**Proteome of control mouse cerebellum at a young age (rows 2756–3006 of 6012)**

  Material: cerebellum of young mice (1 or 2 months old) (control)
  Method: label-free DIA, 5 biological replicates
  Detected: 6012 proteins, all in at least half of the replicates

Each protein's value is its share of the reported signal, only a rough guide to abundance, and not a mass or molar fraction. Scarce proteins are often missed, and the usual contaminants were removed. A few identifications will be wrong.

gene	accession	protein_name	share (ppm)	found_in
Hpcal4	Q8BGZ1	Hippocalcin-like protein 4	35	5/5
Tusc2	Q9WVF8	Tumor suppressor candidate 2	35	5/5
Erbin	Q80TH2	Erbin	35	5/5
Pik3c3	Q6PF93	Phosphatidylinositol 3-kinase catalytic subunit type 3	35	5/5
Plekhd1	B2RPU2	Pleckstrin homology domain-containing family D member 1	35	5/5
Ccs	Q9WU84	Copper chaperone for superoxide dismutase	35	5/5
Rab27a	Q9ERI2	Ras-related protein Rab-27A	35	5/5
Limch1	Q3UH68	LIM and calponin homology domains-containing protein 1	35	5/5
Ykt6	Q9CQW1	Synaptobrevin homolog YKT6	35	5/5
Gstt3	Q99L20	Glutathione S-transferase theta-3	35	5/5
Afg1l	Q3V384	AFG1-like ATPase	35	5/5
Ylpm1	Q9R0I7	YLP motif-containing protein 1	35	5/5
Crtc1	Q68ED7	CREB-regulated transcription coactivator 1	35	5/5
Stat1	P42225	Signal transducer and activator of transcription 1	35	5/5
Tlcd3b	Q7TNV1	Ceramide synthase	35	5/5
Tbck	Q8BM85	TBC domain-containing protein kinase-like protein	35	5/5
Hspa12b	Q9CZJ2	Heat shock 70 kDa protein 12B	35	5/5
Zfx	P17012	Zinc finger X-chromosomal protein	35	5/5
Rbm10	Q99KG3	RNA-binding protein 10	35	5/5
Cacng7	P62956	Voltage-dependent calcium channel gamma-7 subunit	35	5/5
Rngtt	O55236	mRNA-capping enzyme	35	5/5
Nudcd3	Q8R1N4	NudC domain-containing protein 3	35	5/5
Casc3	Q8K3W3	Protein CASC3	35	5/5
Fam136a	Q9CR98	Protein FAM136A	35	5/5
Srpk2	O54781	SRSF protein kinase 2	34	5/5
Dpp8	Q80YA7	Dipeptidyl peptidase 8	34	5/5
Folr1	P35846	Folate receptor alpha	34	5/5
Pik3r4	Q8VD65	Phosphoinositide 3-kinase regulatory subunit 4	34	5/5
Pakap	O54931	PALM2-AKAP2 fusion protein	34	5/5
Nedd4l	Q8CFI0	E3 ubiquitin-protein ligase NEDD4-like	34	5/5
Pnpla8	Q8K1N1	Calcium-independent phospholipase A2-gamma	34	5/5
Irgq	Q8VIM9	Immunity-related GTPase family Q protein	34	5/5
Adck1	Q9D0L4	AarF domain-containing protein kinase 1	34	5/5
Dab2ip	Q3UHC7	Disabled homolog 2-interacting protein	34	5/5
Arf4	P61750	ADP-ribosylation factor 4	34	5/5
Seh1l	Q8R2U0	Nucleoporin SEH1	34	5/5
Gmeb2	P58929	Glucocorticoid modulatory element-binding protein 2	34	5/5
Rgs17	Q9QZB0	Regulator of G-protein signaling 17	34	5/5
Znf512	Q69Z99	Zinc finger protein 512	34	5/5
Ubqln4	Q99NB8	Ubiquilin-4	34	5/5
Lrrc4b	P0C192	Leucine-rich repeat-containing protein 4B	34	5/5
Stt3b	Q3TDQ1	Dolichyl-diphosphooligosaccharide--protein glycosyltransferase subunit STT3B	34	5/5
Ap3m1	Q9JKC8	AP-3 complex subunit mu-1	34	5/5
Scarb2	O35114	Lysosome membrane protein 2	34	5/5
Amdhd2	Q8JZV7	N-acetylglucosamine-6-phosphate deacetylase	34	5/5
Spock1	Q62288	Testican-1	34	5/5
Ap1s2	Q9DB50	AP-1 complex subunit sigma-2	34	5/5
Eri3	Q8C460	ERI1 exoribonuclease 3	34	5/5
Czib	Q8BHG2	CXXC motif containing zinc binding protein	34	5/5
Cops7a	Q9CZ04	COP9 signalosome complex subunit 7a	34	5/5
Rtn4ip1	Q924D0	NAD(P)H oxidoreductase RTN4IP1, mitochondrial	34	5/5
Elp2	Q91WG4	Elongator complex protein 2	34	5/5
Zbtb18	Q9WUK6	Zinc finger and BTB domain-containing protein 18	34	5/5
Lsm6	P62313	U6 snRNA-associated Sm-like protein LSm6	34	5/5
Srsf9	Q9D0B0	Serine/arginine-rich splicing factor 9	34	5/5
Mtor	Q9JLN9	Serine/threonine-protein kinase mTOR	34	5/5
Arhgap5	P97393	Rho GTPase-activating protein 5	34	5/5
Tmed8	Q3UHI4	Protein TMED8	34	5/5
Sltm	Q8CH25	SAFB-like transcription modulator	34	5/5
Rp2	Q9EPK2	Protein XRP2	34	5/5
Cnst	Q8CBC4	Consortin	34	5/5
Spag7	Q7TNE3	Sperm-associated antigen 7	34	5/5
Ppp4r3a	Q6P2K6	Serine/threonine-protein phosphatase 4 regulatory subunit 3A	34	5/5
Fmr1	P35922	Fragile X messenger ribonucleoprotein 1	34	5/5
Cavin2	Q63918	Caveolae-associated protein 2	34	5/5
Spcs2	Q9CYN2	Signal peptidase complex subunit 2	34	5/5
Ncbp1	Q3UYV9	Nuclear cap-binding protein subunit 1	34	5/5
H2-D1	P01899	H-2 class I histocompatibility antigen, D-B alpha chain	33	5/5
Anp32e	P97822	Acidic leucine-rich nuclear phosphoprotein 32 family member E	33	5/5
Wdr44	Q6NVE8	WD repeat-containing protein 44	33	5/5
Atp13a1	Q9EPE9	Endoplasmic reticulum transmembrane helix translocase	33	5/5
Smad2	Q62432	Mothers against decapentaplegic homolog 2	33	5/5
Pex5	O09012	Peroxisomal targeting signal 1 receptor	33	5/5
Ift22	Q9DAI2	Intraflagellar transport protein 22 homolog	33	5/5
Edc4	Q3UJB9	Enhancer of mRNA-decapping protein 4	33	5/5
Dgkb	Q6NS52	Diacylglycerol kinase beta	33	5/5
S100a10	P08207	Protein S100-A10	33	5/5
Wfs1	P56695	Wolframin	33	5/5
Metap1	Q8BP48	Methionine aminopeptidase 1	33	5/5
Vgf	Q0VGU4	Neurosecretory protein VGF	33	5/5
Rbm25	B2RY56	RNA-binding protein 25	33	5/5
Ranbp6	Q8BIV3	Ran-binding protein 6	33	5/5
Eif4g1	Q6NZJ6	Eukaryotic translation initiation factor 4 gamma 1	33	5/5
Ate1	Q9Z2A5	Arginyl-tRNA--protein transferase 1	33	5/5
Pmpcb	Q9CXT8	Mitochondrial-processing peptidase subunit beta	33	5/5
Ndufaf2	Q59J78	NADH dehydrogenase [ubiquinone] 1 alpha subcomplex assembly factor 2	33	5/5
Dr1	Q91WV0	Protein Dr1	33	5/5
Spred1	Q924S8	Sprouty-related, EVH1 domain-containing protein 1	33	5/5
Cggbp1	Q8BHG9	CGG triplet repeat-binding protein 1	33	5/5
Rnf214	Q8BFU3	RING finger protein 214	33	5/5
Ssrp1	Q08943	FACT complex subunit SSRP1	33	5/5
Mtmr1	Q9Z2C4	Phosphatidylinositol-3-phosphate phosphatase MTMR1	33	5/5
Wasf2	Q8BH43	Actin-binding protein WASF2	33	5/5
Bclaf1	Q8K019	Bcl-2-associated transcription factor 1	33	5/5
Bcs1l	Q9CZP5	Mitochondrial chaperone BCS1	33	5/5
Naa50	Q6PGB6	N-alpha-acetyltransferase 50	33	5/5
Sugp2	Q8CH09	SURP and G-patch domain-containing protein 2	33	5/5
Trim67	Q505D9	Tripartite motif-containing protein 67	33	5/5
Tbc1d4	Q8BYJ6	TBC1 domain family member 4	33	5/5
Hpca	P84075	Neuron-specific calcium-binding protein hippocalcin	33	5/5
Bcat2	O35855	Branched-chain-amino-acid aminotransferase, mitochondrial	33	5/5
Pgs1	Q8BHF7	CDP-diacylglycerol--glycerol-3-phosphate 3-phosphatidyltransferase, mitochondrial	33	5/5
Larp1	Q6ZQ58	La-related protein 1	33	5/5
Scn1a	A2APX8	Sodium channel protein type 1 subunit alpha	33	5/5
Mcrip1	Q3UGS4	Mapk-regulated corepressor-interacting protein 1	33	5/5
Arfgef1	G3X9K3	Brefeldin A-inhibited guanine nucleotide-exchange protein 1	33	5/5
Ppp4c	P97470	Serine/threonine-protein phosphatase 4 catalytic subunit	33	5/5
Cab39l	Q9DB16	Calcium-binding protein 39-like	33	5/5
Mef2d	Q63943	Myocyte-specific enhancer factor 2D	33	5/5
Denr	Q9CQJ6	Density-regulated protein	33	5/5
Rps5	P97461	Small ribosomal subunit protein uS7	33	5/5
Sos1	Q62245	Son of sevenless homolog 1	33	5/5
Dusp15	Q8R4V2	Dual specificity protein phosphatase 15	32	5/5
Erc2	Q6PH08	ERC protein 2	32	5/5
Vps18	Q8R307	Vacuolar protein sorting-associated protein 18 homolog	32	5/5
Fkbp8	O35465	Peptidyl-prolyl cis-trans isomerase FKBP8	32	5/5
Plrg1	Q922V4	Pleiotropic regulator 1	32	5/5
Hnmt	Q91VF2	Histamine N-methyltransferase	32	5/5
Erg28	Q9ERY9	Ergosterol biosynthetic protein 28 homolog	32	3/5
Mlycd	Q99J39	Malonyl-CoA decarboxylase, mitochondrial	32	5/5
Cbx5	Q61686	Chromobox protein homolog 5	32	5/5
Capn5	O08688	Calpain-5	32	5/5
Cnnm1	Q0GA42	Metal transporter CNNM1	32	5/5
Exoc2	Q9D4H1	Exocyst complex component 2	32	5/5
Ncstn	P57716	Nicastrin	32	5/5
Amfr	Q9R049	E3 ubiquitin-protein ligase AMFR	32	5/5
Gnai3	Q9DC51	Guanine nucleotide-binding protein G(i) subunit alpha-3	32	5/5
Luzp1	Q8R4U7	Leucine zipper protein 1	32	5/5
Copg2	Q9QXK3	Coatomer subunit gamma-2	32	5/5
Ric8a	Q3TIR3	Chaperone Ric-8A	32	5/5
Rap2c	Q8BU31	Ras-related protein Rap-2c	32	5/5
Ago1	Q8CJG1	Protein argonaute-1	32	5/5
Nop58	Q6DFW4	Nucleolar protein 58	32	5/5
Eif3m	Q99JX4	Eukaryotic translation initiation factor 3 subunit M	32	5/5
Nrf1	Q9WU00	Nuclear respiratory factor 1	32	5/5
Zmat2	Q9CPW7	Zinc finger matrin-type protein 2	32	5/5
Numbl	O08919	Numb-like protein	32	5/5
Sdhc	Q9CZB0	Succinate dehydrogenase cytochrome b560 subunit, mitochondrial	32	5/5
Tsc22d3	Q9Z2S7	TSC22 domain family protein 3	32	5/5
Ttr	P07309	Transthyretin	32	5/5
Nup85	Q8R480	Nuclear pore complex protein Nup85	32	5/5
Fxr2	Q9WVR4	RNA-binding protein FXR2	32	5/5
Itch	Q8C863	E3 ubiquitin-protein ligase Itchy	32	5/5
Jmy	Q9QXM1	Junction-mediating and -regulatory protein	32	5/5
Setd3	Q91WC0	Actin-histidine N-methyltransferase	32	5/5
Usp4	P35123	Ubiquitin carboxyl-terminal hydrolase 4	32	5/5
Isyna1	Q9JHU9	Inositol-3-phosphate synthase 1	32	5/5
Exoc6b	A6H5Z3	Exocyst complex component 6B	32	5/5
Bckdk	O55028	Branched-chain alpha-ketoacid dehydrogenase kinase	32	5/5
Bpgm	P15327	Bisphosphoglycerate mutase	32	5/5
Qrsl1	Q9CZN8	Glutamyl-tRNA(Gln) amidotransferase subunit A, mitochondrial	32	5/5
Fam171a2	A2A699	Protein FAM171A2	32	5/5
Slc38a1	Q8K2P7	Sodium-coupled neutral amino acid symporter 1	32	5/5
Cbr3	Q8K354	Carbonyl reductase [NADPH] 3	32	5/5
Ptprs	B0V2N1	Receptor-type tyrosine-protein phosphatase S	32	5/5
As3mt	Q91WU5	Arsenite methyltransferase	32	5/5
Pld2	P97813	Phospholipase D2	32	5/5
Abhd11	Q8K4F5	sn-1-specific diacylglycerol lipase ABHD11	32	5/5
Plekha7	Q3UIL6	Pleckstrin homology domain-containing family A member 7	32	5/5
Samhd1	Q60710	Deoxynucleoside triphosphate triphosphohydrolase SAMHD1	32	5/5
Nagk	Q9QZ08	N-acetyl-D-glucosamine kinase	32	5/5
Trappc12	Q8K2L8	Trafficking protein particle complex subunit 12	32	5/5
Sarm1	Q6PDS3	NAD(+) hydrolase SARM1	32	5/5
Gsdme	Q9Z2D3	Gasdermin-E	32	5/5
Mrpl45	Q9D0Q7	Large ribosomal subunit protein mL45	32	5/5
Snx6	Q6P8X1	Sorting nexin-6	31	5/5
Atp2c1	Q80XR2	Calcium-transporting ATPase type 2C member 1	31	5/5
Coq7	P97478	NADPH-dependent 3-demethoxyubiquinone 3-hydroxylase, mitochondrial	31	5/5
Emd	O08579	Emerin	31	5/5
Ppm1g	Q61074	Protein phosphatase 1G	31	5/5
Tp53bp1	P70399	TP53-binding protein 1	31	5/5
Kcnj3	P63250	G protein-activated inward rectifier potassium channel 1	31	5/5
Esyt2	Q3TZZ7	Extended synaptotagmin-2	31	5/5
Chmp3	Q9CQ10	Charged multivesicular body protein 3	31	5/5
Rims2	Q9EQZ7	Regulating synaptic membrane exocytosis protein 2	31	5/5
Mfn1	Q811U4	Mitofusin-1	31	5/5
Nudt16l1	Q8VHN8	Tudor-interacting repair regulator protein	31	5/5
Kcnt1	Q6ZPR4	Potassium channel subfamily T member 1	31	5/5
Cd2ap	Q9JLQ0	CD2-associated protein	31	5/5
Chchd4	Q8VEA4	Mitochondrial intermembrane space import and assembly protein 40	31	5/5
Iqgap1	Q9JKF1	Ras GTPase-activating-like protein IQGAP1	31	5/5
Dars2	Q8BIP0	Aspartate--tRNA ligase, mitochondrial	31	5/5
Fmod	P50608	Fibromodulin	31	5/5
Ppwd1	Q8CEC6	Peptidylprolyl isomerase domain and WD repeat-containing protein 1	31	5/5
Plcl2	Q8K394	Inactive phospholipase C-like protein 2	31	5/5
Atxn2	O70305	Ataxin-2	31	5/5
Clcn2	Q9R0A1	Chloride channel protein 2	31	5/5
Mff	Q6PCP5	Mitochondrial fission factor	31	5/5
Arhgap39	P59281	Rho GTPase-activating protein 39	31	5/5
Adnp	Q9Z103	Activity-dependent neuroprotector homeobox protein	31	5/5
Gfpt1	P47856	Glutamine--fructose-6-phosphate aminotransferase [isomerizing] 1	31	5/5
Dock3	Q8CIQ7	Dedicator of cytokinesis protein 3	31	5/5
Arhgef12	Q8R4H2	Rho guanine nucleotide exchange factor 12	31	5/5
Prrc2c	Q3TLH4	Protein PRRC2C	31	5/5
Cul4b	A2A432	Cullin-4B	31	5/5
Sap130	Q8BIH0	Histone deacetylase complex subunit SAP130	31	5/5
Nudt18	Q3U2V3	8-oxo-dGDP phosphatase NUDT18	31	5/5
Cfdp1	O88271	Craniofacial development protein 1	31	5/5
Sorbs1	Q62417	Sorbin and SH3 domain-containing protein 1	31	5/5
Q8WUR0	Q8WUR0	Protein C19orf12 homolog	31	5/5
Ttc9	Q3V038	Tetratricopeptide repeat protein 9A	31	5/5
Cuedc2	Q9CXX9	CUE domain-containing protein 2	31	5/5
Snx9	Q91VH2	Sorting nexin-9	31	5/5
Yars2	Q8BYL4	Tyrosine--tRNA ligase, mitochondrial	31	5/5
Adi1	Q99JT9	Acireductone dioxygenase	31	5/5
Grpel1	Q99LP6	GrpE protein homolog 1, mitochondrial	31	5/5
Scrn2	Q8VCA8	Secernin-2	31	5/5
Sphk2	Q9JIA7	Sphingosine kinase 2	31	5/5
Wdr11	Q8K1X1	WD repeat-containing protein 11	31	5/5
L2hgdh	Q91YP0	L-2-hydroxyglutarate dehydrogenase, mitochondrial	31	5/5
Cog7	Q3UM29	Conserved oligomeric Golgi complex subunit 7	31	5/5
Ubash3b	Q8BGG7	Ubiquitin-associated and SH3 domain-containing protein B	31	5/5
Dnmt3a	O88508	DNA (cytosine-5)-methyltransferase 3A	31	5/5
Nasp	Q99MD9	Nuclear autoantigenic sperm protein	30	5/5
Kif3a	P28741	Kinesin-like protein KIF3A	30	5/5
Phkb	Q7TSH2	Phosphorylase b kinase regulatory subunit beta	30	5/5
Lpp	Q8BFW7	Lipoma-preferred partner homolog	30	5/5
Rsrc2	A2RTL5	Arginine/serine-rich coiled-coil protein 2	30	5/5
Tppp	Q7TQD2	Tubulin polymerization-promoting protein	30	5/5
Ppm1b	P36993	Protein phosphatase 1B	30	5/5
Eif2b4	Q61749	Translation initiation factor eIF2B subunit delta	30	5/5
Ociad2	Q9D8W7	OCIA domain-containing protein 2	30	5/5
Tmod1	P49813	Tropomodulin-1	30	5/5
Gmppb	Q8BTZ7	Mannose-1-phosphate guanylyltransferase catalytic subunit beta	30	5/5
Sntb2	Q61235	Beta-2-syntrophin	30	5/5
Arhgap32	Q811P8	Rho GTPase-activating protein 32	30	5/5
Fam98a	Q3TJZ6	Protein FAM98A	30	5/5
Ech1	O35459	Delta(3,5)-Delta(2,4)-dienoyl-CoA isomerase, mitochondrial	30	5/5
Mrps28	Q9CY16	Small ribosomal subunit protein bS1m	30	5/5
Gmpr	Q9DCZ1	GMP reductase 1	30	5/5
Wdr54	Q9R0D8	WD repeat-containing protein 54	30	5/5
Hars2	Q99KK9	Histidine--tRNA ligase, mitochondrial	30	5/5
Sphkap	Q6NSW3	A-kinase anchor protein SPHKAP	30	5/5
Naaa	Q9D7V9	N-acylethanolamine-hydrolyzing acid amidase	30	5/5
Cmtr1	Q9DBC3	Cap-specific mRNA (nucleoside-2'-O-)-methyltransferase 1	30	5/5
Calcoco1	Q8CGU1	Calcium-binding and coiled-coil domain-containing protein 1	30	5/5
Renbp	P82343	N-acylglucosamine 2-epimerase	30	5/5
Mia2	Q91ZV0	Melanoma inhibitory activity protein 2	30	5/5
Taok1	Q5F2E8	Serine/threonine-protein kinase TAO1	30	5/5
Bag5	Q8CI32	BAG family molecular chaperone regulator 5	30	5/5
Arhgap35	Q91YM2	Rho GTPase-activating protein 35	30	5/5
Lsm14b	Q8CGC4	Protein LSM14 homolog B	30	5/5
Npc1	O35604	NPC intracellular cholesterol transporter 1	30	5/5
Nol3	Q9D1X0	Nucleolar protein 3	30	5/5
Esyt1	Q3U7R1	Extended synaptotagmin-1	30	5/5
Sap18	O55128	Histone deacetylase complex subunit SAP18	30	5/5
Sez6l	Q6P1D5	Seizure 6-like protein	30	5/5
Rapgef2	Q8CHG7	Rap guanine nucleotide exchange factor 2	30	5/5
Becn1	O88597	Beclin-1	30	5/5
Vps8	Q0P5W1	Vacuolar protein sorting-associated protein 8 homolog	30	5/5
Nub1	P54729	NEDD8 ultimate buster 1	30	5/5